Serpin domain-containing protein (LOC111771777) in Equus caballus

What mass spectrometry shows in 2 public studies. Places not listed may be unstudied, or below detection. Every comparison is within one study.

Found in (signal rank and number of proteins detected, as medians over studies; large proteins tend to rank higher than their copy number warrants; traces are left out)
• seminal plasma  no. 43 of 550 (1 study)

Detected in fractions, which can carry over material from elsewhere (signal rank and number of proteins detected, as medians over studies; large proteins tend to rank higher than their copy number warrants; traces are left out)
• myofibroblasts, culture medium  no. 41 of 610 (1 study)
• co-culture, culture medium  no. 53 of 600 (1 study)